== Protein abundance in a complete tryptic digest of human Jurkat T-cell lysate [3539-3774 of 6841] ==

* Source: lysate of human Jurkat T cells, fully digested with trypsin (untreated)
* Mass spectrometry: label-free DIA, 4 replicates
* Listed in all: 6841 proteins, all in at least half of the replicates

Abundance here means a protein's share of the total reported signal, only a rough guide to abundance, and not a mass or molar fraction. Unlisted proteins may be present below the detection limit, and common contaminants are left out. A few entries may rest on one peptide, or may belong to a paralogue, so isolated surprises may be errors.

rank,gene_name,protein_name,share (ppm)
3539,ASDURF,ASNSD1 upstream open reading frame protein,19
3540,GFRA1,GDNF family receptor alpha-1,19
3541,GPSM3,G-protein-signaling modulator 3,19
3542,MLEC,Malectin,19
3543,BORCS5,BLOC-1-related complex subunit 5,18
3544,EMP3,Epithelial membrane protein 3,18
3545,UBQLN4,Ubiquilin-4,18
3546,ARHGAP25,Rho GTPase-activating protein 25,18
3547,MAPK8,Mitogen-activated protein kinase 8,18
3548,INTS4,Integrator complex subunit 4,18
3549,SENP3,Sentrin-specific protease 3,18
3550,SBF1,Myotubularin-related protein 5,18
3551,ATAD1,Outer mitochondrial transmembrane helix translocase,18
3552,HUS1,Checkpoint protein HUS1,18
3553,NFATC3,"Nuclear factor of activated T-cells, cytoplasmic 3",18
3554,DMD,Dystrophin,18
3555,ARK2N,Protein ARK2N,18
3556,EP400,E1A-binding protein p400,18
3557,CRADD,Death domain-containing protein CRADD,18
3558,CACHD1,VWFA and cache domain-containing protein 1,18
3559,HAUS7,HAUS augmin-like complex subunit 7,18
3560,PAK4,Serine/threonine-protein kinase PAK 4,18
3561,YTHDF1,YTH domain-containing family protein 1,18
3562,CFAP298,Cilia- and flagella-associated protein 298,18
3563,CRYZL1,Quinone oxidoreductase-like protein 1,18
3564,DAXX,Death domain-associated protein 6,18
3565,RXRB,Retinoic acid receptor RXR-beta,18
3566,MED24,Mediator of RNA polymerase II transcription subunit 24,18
3567,DDX56,Probable ATP-dependent RNA helicase DDX56,18
3568,SHC1,SHC-transforming protein 1,18
3569,CSTF2T,Cleavage stimulation factor subunit 2 tau variant,18
3570,NDUFA5,NADH dehydrogenase [ubiquinone] 1 alpha subcomplex subunit 5,18
3571,RPS6KA6,Ribosomal protein S6 kinase alpha-6,18
3572,NUBP1,Cytosolic Fe-S cluster assembly factor NUBP1,18
3573,SMG8,Nonsense-mediated mRNA decay factor SMG8,18
3574,PMS2,Mismatch repair endonuclease PMS2,18
3575,SPAG5,Sperm-associated antigen 5,18
3576,TIMM50,Mitochondrial import inner membrane translocase subunit TIM50,18
3577,UBR2,E3 ubiquitin-protein ligase UBR2,18
3578,ATP5MJ,"ATP synthase F(0) complex subunit j, mitochondrial",18
3579,KIF1B,Kinesin-like protein KIF1B,18
3580,ELMO2,Engulfment and cell motility protein 2,18
3581,UBR3,E3 ubiquitin-protein ligase UBR3,18
3582,CBX4,E3 SUMO-protein ligase CBX4,18
3583,DHTKD1,2-oxoadipate dehydrogenase complex component E1,18
3584,MED12,Mediator of RNA polymerase II transcription subunit 12,18
3585,SUDS3,Sin3 histone deacetylase corepressor complex component SDS3,18
3586,ITSN2,Intersectin-2,18
3587,CTSA,Lysosomal protective protein,18
3588,PC,"Pyruvate carboxylase, mitochondrial",18
3589,POLB,DNA polymerase beta,18
3590,FGD3,"FYVE, RhoGEF and PH domain-containing protein 3",18
3591,BECN1,Beclin-1,18
3592,STAU1,Double-stranded RNA-binding protein Staufen homolog 1,18
3593,DTWD2,tRNA-uridine aminocarboxypropyltransferase 2,18
3594,MTX2,Metaxin-2,18
3595,OTUD4,OTU domain-containing protein 4,18
3596,FAM168A,Protein FAM168A,18
3597,ANGEL2,Protein angel homolog 2,18
3598,GEMIN2,Gem-associated protein 2,18
3599,MKRN2,E3 ubiquitin-protein ligase makorin-2,18
3600,NCOA7,Nuclear receptor coactivator 7,18
3601,EPB41L5,Band 4.1-like protein 5,18
3602,TCP11L1,T-complex protein 11-like protein 1,18
3603,RAD9A,Cell cycle checkpoint control protein RAD9A,18
3604,CBLL1,E3 ubiquitin-protein ligase Hakai,18
3605,GAN,Gigaxonin,18
3606,WAS,Actin nucleation-promoting factor WAS,18
3607,BRI3BP,BRI3-binding protein,18
3608,DNAJC11,DnaJ homolog subfamily C member 11,18
3609,NDUFB1,NADH dehydrogenase [ubiquinone] 1 beta subcomplex subunit 1,18
3610,GTF2H4,General transcription factor IIH subunit 4,18
3611,ARFGAP1,ADP-ribosylation factor GTPase-activating protein 1,18
3612,AP1S1,AP-1 complex subunit sigma-1A,18
3613,OPLAH,5-oxoprolinase,18
3614,PGM3,Phosphoacetylglucosamine mutase,18
3615,TTC19,"Tetratricopeptide repeat protein 19, mitochondrial",18
3616,CEBPZ,CCAAT/enhancer-binding protein zeta,18
3617,RCN1,Reticulocalbin-1,18
3618,HIF1AN,Hypoxia-inducible factor 1-alpha inhibitor,18
3619,TXNDC9,Thioredoxin domain-containing protein 9,18
3620,ACYP2,Acylphosphatase-2,18
3621,LARP4,La-related protein 4,18
3622,MAP3K20,Mitogen-activated protein kinase kinase kinase 20,18
3623,AVEN,Cell death regulator Aven,18
3624,SLC12A2,Solute carrier family 12 member 2,18
3625,KHDRBS3,"KH domain-containing, RNA-binding, signal transduction-associated protein 3",18
3626,MARK2,Serine/threonine-protein kinase MARK2,18
3627,SHFL,Shiftless antiviral inhibitor of ribosomal frameshifting protein,18
3628,USP22,Ubiquitin carboxyl-terminal hydrolase 22,18
3629,ILVBL,2-hydroxyacyl-CoA lyase 2,18
3630,RRM2B,Ribonucleoside-diphosphate reductase subunit M2 B,18
3631,MRPL47,Large ribosomal subunit protein uL29m,18
3632,RPAIN,RPA-interacting protein,18
3633,RAB9A,Ras-related protein Rab-9A,18
3634,FERMT1,Fermitin family homolog 1,18
3635,RFLNB,Refilin-B,18
3636,CCDC117,Coiled-coil domain-containing protein 117,18
3637,NCOA5,Nuclear receptor coactivator 5,17
3638,INPP5B,"Type II inositol 1,4,5-trisphosphate 5-phosphatase",17
3639,TMEM263,Transmembrane protein 263,17
3640,CIAO2A,Cytosolic iron-sulfur assembly component 2A,17
3641,LIMD2,LIM domain-containing protein 2,17
3642,RPL7L1,Ribosomal protein uL30-like,17
3643,CORO2A,Coronin-2A,17
3644,TAF10,Transcription initiation factor TFIID subunit 10,17
3645,CYSTM1,Cysteine-rich and transmembrane domain-containing protein 1,17
3646,DHRS7,Dehydrogenase/reductase SDR family member 7,17
3647,GDPGP1,GDP-D-glucose phosphorylase 1,17
3648,SPAG1,Sperm-associated antigen 1,17
3649,MRPS18C,Small ribosomal subunit protein bS18m,17
3650,TBRG4,FAST kinase domain-containing protein 4,17
3651,WASHC2A,WASH complex subunit 2A,17
3652,NUP133,Nuclear pore complex protein Nup133,17
3653,NDUFA10,"NADH dehydrogenase [ubiquinone] 1 alpha subcomplex subunit 10, mitochondrial",17
3654,TMEM63A,Mechanosensitive cation channel TMEM63A,17
3655,BUD13,BUD13 homolog,17
3656,NOL7,U3 small nucleolar RNA-associated protein NOL7,17
3657,NDUFA2,NADH dehydrogenase [ubiquinone] 1 alpha subcomplex subunit 2,17
3658,NFKBIE,NF-kappa-B inhibitor epsilon,17
3659,TBCC,Tubulin-specific chaperone C,17
3660,ZMYM3,Zinc finger MYM-type protein 3,17
3661,SNX8,Sorting nexin-8,17
3662,NTHL1,Endonuclease III-like protein 1,17
3663,CCNH,Cyclin-H,17
3664,NOSIP,Nitric oxide synthase-interacting protein,17
3665,CLN5,Bis(monoacylglycero)phosphate synthase CLN5,17
3666,MRPS10,Small ribosomal subunit protein uS10m,17
3667,YIPF6,Protein YIPF6,17
3668,MAP3K4,Mitogen-activated protein kinase kinase kinase 4,17
3669,DHCR7,7-dehydrocholesterol reductase,17
3670,SSNA1,Microtubule nucleation factor SSNA1,17
3671,ZC3H7A,Zinc finger CCCH domain-containing protein 7A,17
3672,MNAT1,CDK-activating kinase assembly factor MAT1,17
3673,EIF2AK4,eIF-2-alpha kinase GCN2,17
3674,P3H2,Prolyl 3-hydroxylase 2,17
3675,DGKZ,Diacylglycerol kinase zeta,17
3676,ITSN1,Intersectin-1,17
3677,ASCC1,Activating signal cointegrator 1 complex subunit 1,17
3678,SCML2,Sex comb on midleg-like protein 2,17
3679,BCL9,B-cell CLL/lymphoma 9 protein,17
3680,HSD17B8,(3R)-3-hydroxyacyl-CoA dehydrogenase,17
3681,THAP12,52 kDa repressor of the inhibitor of the protein kinase,17
3682,NCSTN,Nicastrin,17
3683,WDR76,WD repeat-containing protein 76,17
3684,SPC25,Kinetochore protein Spc25,17
3685,SLC25A31,ADP/ATP translocase 4,17
3686,TTC27,Tetratricopeptide repeat protein 27,17
3687,HAUS5,HAUS augmin-like complex subunit 5,17
3688,RAP2B,Ras-related protein Rap-2b,17
3689,SIPA1,Signal-induced proliferation-associated protein 1,17
3690,RBM15,RNA-binding protein 15,17
3691,PUM1,Pumilio homolog 1,17
3692,PALLD,Palladin,17
3693,EPAS1,Endothelial PAS domain-containing protein 1,17
3694,CASD1,N-acetylneuraminate (7)9-O-acetyltransferase,17
3695,CHURC1,Protein Churchill,17
3696,NADK2,"NAD kinase 2, mitochondrial",17
3697,DDRGK1,DDRGK domain-containing protein 1,17
3698,CCDC9,Coiled-coil domain-containing protein 9,17
3699,NADSYN1,Glutamine-dependent NAD(+) synthetase,17
3700,CDC42SE2,CDC42 small effector protein 2,17
3701,VPS33A,Vacuolar protein sorting-associated protein 33A,17
3702,SNAP23,Synaptosomal-associated protein 23,17
3703,WASF1,Actin-binding protein WASF1,17
3704,GATD1,Glutamine amidotransferase-like class 1 domain-containing protein 1,17
3705,CPD,Carboxypeptidase D,17
3706,NUB1,NEDD8 ultimate buster 1,17
3707,CIAO3,Cytosolic iron-sulfur assembly component 3,17
3708,GALK2,N-acetylgalactosamine kinase,17
3709,AHCTF1,Protein ELYS,17
3710,ITGAV,Integrin alpha-V,17
3711,SIAH2,E3 ubiquitin-protein ligase SIAH2,17
3712,RBM7,RNA-binding protein 7,17
3713,PPP2R5B,Serine/threonine-protein phosphatase 2A 56 kDa regulatory subunit beta isoform,17
3714,AFG3L2,Mitochondrial inner membrane m-AAA protease component AFG3L2,17
3715,PGRMC1,Membrane-associated progesterone receptor component 1,17
3716,NRBP1,Nuclear receptor-binding protein,17
3717,SNUPN,Snurportin-1,17
3718,NAA80,N-alpha-acetyltransferase 80,17
3719,MON1B,Vacuolar fusion protein MON1 homolog B,17
3720,MRPL22,Large ribosomal subunit protein uL22m,17
3721,THTPA,Thiamine-triphosphatase,17
3722,DLGAP4,Disks large-associated protein 4,17
3723,INTS6,Integrator complex subunit 6,17
3724,PAXX,Protein PAXX,17
3725,EEF1A2,Elongation factor 1-alpha 2,17
3726,ANKS1A,Ankyrin repeat and SAM domain-containing protein 1A,17
3727,KIFC1,Kinesin-like protein KIFC1,17
3728,TBC1D9B,TBC1 domain family member 9B,17
3729,BMS1,Ribosome biogenesis protein BMS1 homolog,17
3730,DIDO1,Death-inducer obliterator 1,16
3731,CAMSAP1,Calmodulin-regulated spectrin-associated protein 1,16
3732,PREB,Guanine nucleotide-exchange factor SEC12,16
3733,TGS1,Trimethylguanosine synthase,16
3734,HLA-C,"HLA class I histocompatibility antigen, C alpha chain",16
3735,FAF2,FAS-associated factor 2,16
3736,MTMR9,Myotubularin-related protein 9,16
3737,GOPC,Golgi-associated PDZ and coiled-coil motif-containing protein,16
3738,TUBE1,Tubulin epsilon chain,16
3739,SCFD1,Sec1 family domain-containing protein 1,16
3740,PRXL2B,Prostamide/prostaglandin F synthase,16
3741,WDR73,Integrator complex assembly factor WDR73,16
3742,MOCS3,Adenylyltransferase and sulfurtransferase MOCS3,16
3743,LEO1,RNA polymerase-associated protein LEO1,16
3744,MRPL44,Large ribosomal subunit protein mL44,16
3745,NSMCE2,E3 SUMO-protein ligase NSE2,16
3746,CHID1,Chitinase domain-containing protein 1,16
3747,ANAPC13,Anaphase-promoting complex subunit 13,16
3748,DCAF16,DDB1- and CUL4-associated factor 16,16
3749,ATG13,Autophagy-related protein 13,16
3750,MT-ND3,NADH-ubiquinone oxidoreductase chain 3,16
3751,PTGES2,Prostaglandin E synthase 2,16
3752,VPS52,Vacuolar protein sorting-associated protein 52 homolog,16
3753,CTSG,Cathepsin G,16
3754,STAU2,Double-stranded RNA-binding protein Staufen homolog 2,16
3755,VAV2,Guanine nucleotide exchange factor VAV2,16
3756,PHC3,Polyhomeotic-like protein 3,16
3757,THEMIS,Protein THEMIS,16
3758,ZFYVE19,Abscission/NoCut checkpoint regulator,16
3759,ERCC1,DNA excision repair protein ERCC-1,16
3760,GPATCH1,G patch domain-containing protein 1,16
3761,MRPS24,Small ribosomal subunit protein uS3m,16
3762,DPP8,Dipeptidyl peptidase 8,16
3763,EPHX1,Epoxide hydrolase 1,16
3764,MED19,Mediator of RNA polymerase II transcription subunit 19,16
3765,HEATR5B,HEAT repeat-containing protein 5B,16
3766,EHD2,EH domain-containing protein 2,16
3767,DEF6,Differentially expressed in FDCP 6 homolog,16
3768,TATDN3,Deoxyribonuclease TATDN3,16
3769,WBP4,WW domain-binding protein 4,16
3770,CTTNBP2NL,CTTNBP2 N-terminal-like protein,16
3771,ETS1,Protein C-ets-1,16
3772,DLG1,Disks large homolog 1,16
3773,TMEM230,Transmembrane protein 230,16
3774,PCM1,Pericentriolar material 1 protein,16